== Rattus norvegicus RNA helicase (Dhx9) [D4A9D6] ==

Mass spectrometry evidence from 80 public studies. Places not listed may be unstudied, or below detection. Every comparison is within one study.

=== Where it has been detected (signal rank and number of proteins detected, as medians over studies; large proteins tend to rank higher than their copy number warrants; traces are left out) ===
* oligodendrocyte precursor cells [#74 of 3400 (1 study)]
* thymus [#92 of 3800 (1 study)]
* heart primordium [#170 of 7200 (1 study)]
* primitive heart tube [#220 of 7100 (1 study)]
* R28 cells [#230 of 4200 (1 study)]
* INS-1 cells [#310 of 5000 (1 study)]
* ovary [#280 of 2400 (1 study)]
* neurointermediate lobe of pituitary [#500 of 7400 (2 studies, 380 to 610)]
* astrocytes [#350 of 3700 (1 study)]
* RCS cells [#370 of 3400 (1 study)]
* cardiomyocyte-neuron co-culture [#360 of 2500 (1 study)]
* testis [#490 of 4400 (2 studies, 420 to 550)]
* atrial cardiomyocytes [#530 of 4400 (1 study)]
* frontal cortex [#730 of 6700 (1 study)]
* cochlea [#460 of 2000 (1 study)]
* cerebellum molecular layer [#740 of 5100 (1 study)]
* spermatids [#680 of 4200 (1 study)]
* spermatocytes [#720 of 4300 (1 study)]
* NR8383 cells [#870 of 6000 (1 study)]
* INS-1E cells [#950 of 6300 (2 studies, 300 to 1600)]
* medial amygdala [#810 of 4500 (1 study)]
* kidney [#1000 of 6200 (4 studies, 870 to 1400)]
* Sertoli cells [#840 of 4400 (1 study)]
* cortical neurons [#740 of 3300 (2 studies, 230 to 1200)]
* cardiomyocytes [#880 of 4700 (2 studies, 480 to 1300)]
* right atrium [#1100 of 5700 (1 study)]
* nucleus accumbens [#1100 of 5900 (2 studies, 1000 to 1200)]
* colon [#620 of 1800 (1 study)]
* cerebellar white matter [#1000 of 4900 (1 study)]
* cerebral cortex [#940 of 3900 (1 study)]
* left atrium [#1100 of 5600 (1 study)]
* trigeminal ganglion [#1000 of 4800 (1 study)]
* neocortex [#880 of 3300 (1 study)]
* hippocampus [#1000 of 4400 (9 studies, middle half 630 to 1200)]
* lung [#1400 of 7600 (2 studies, 820 to 1900)]
* C6 cells [#430 of 770 (1 study)]
* bone marrow mesenchymal stromal cells [#1400 of 7300 (1 study)]
* prostate [#1100 of 3900 (1 study)]
* submandibular gland [#1200 of 4700 (1 study)]
* brain [#1100 of 3600 (4 studies, 720 to 1500)]
* skin [#530 of 780 (1 study)]
* liver [#1200 of 3600 (8 studies, middle half 1000 to 1300)]
* medial prefrontal cortex [#1400 of 4500 (1 study)]
* visual cortex [#880 of 1900 (1 study)]
* left ventricle [#1500 of 5400 (1 study)]
* right ventricle [#1500 of 5300 (1 study)]
* glomerulus [#1600 of 6200 (1 study)]
* skeletal muscle [#1200 of 3400 (1 study)]
* PC12 cells [#1400 of 3700 (2 studies, 670 to 2100)]
* cultured neuronal cells [#1800 of 6300 (1 study)]
* heart [#1600 of 4600 (5 studies, 980 to 2000)]
* biotube graft [#990 of 1600 (1 study)]
* blood [#930 of 1400 (1 study)]
* spinal dorsal horn [#1000 of 1700 (1 study)]
* kidney tubules [#2000 of 5900 (1 study)]
* heart left ventricle [#1600 of 3300 (4 studies, 800 to 1800)]
* spinal cord [#2400 of 6700 (2 studies, 1400 to 3400)]

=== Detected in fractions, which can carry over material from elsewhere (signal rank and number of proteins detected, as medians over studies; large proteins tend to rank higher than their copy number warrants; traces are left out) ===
* forebrain, nucleus [#100 of 850 (1 study)]
* INS-1E cells, nucleus [#580 of 9300 (1 study)]
* cardiomyocytes, membranes and myofilaments [#270 of 1500 (1 study)]
* liver, microsomes [#540 of 5400 (1 study)]
* L6 myoblasts, membranes [#620 of 6200 (1 study)]
* cultured neuronal cells, culture medium [#580 of 2900 (1 study)]
* hippocampus, synaptoneurosomes [#1000 of 3800 (1 study)]
* INS-1E cells, membranes [#2600 of 9300 (1 study)]

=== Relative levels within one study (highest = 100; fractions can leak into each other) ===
* testis 100, kidney 52, lung 47, skeletal muscle 25
* fractions of INS-1E cells: nucleus 100, whole 18, membranes 9, cytoplasm 3

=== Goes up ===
* pork protein diet vs casein diet [liver of male Sprague-Dawley rats]: 1.9-fold (n=10)

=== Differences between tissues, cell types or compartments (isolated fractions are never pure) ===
* C6 glioma cells vs astrocytes [Rattus norvegicus]: 1.5-fold higher (n=11)
* cytoplasm vs total lysate [Rattus norvegicus INS-1E cells]: 7.3-fold lower (n=3)
* membrane fraction vs total lysate [Rattus norvegicus INS-1E cells]: 2.6-fold lower (n=3)
* nucleus vs total lysate [Rattus norvegicus INS-1E cells]: 5.2-fold higher (n=3)
* left atrium vs left ventricle [heart tissue of rats]: 1.5-fold higher (n=3)
* right atrium vs right ventricle [heart tissue of rats]: 1.6-fold higher (n=3)
* leg muscle vs kidney [Rattus norvegicus]: 1.9-fold lower (n=4)
* testis vs kidney [Rattus norvegicus]: 2-fold higher (n=4)
* testis vs liver [Rattus norvegicus]: 2.3-fold higher (n=3)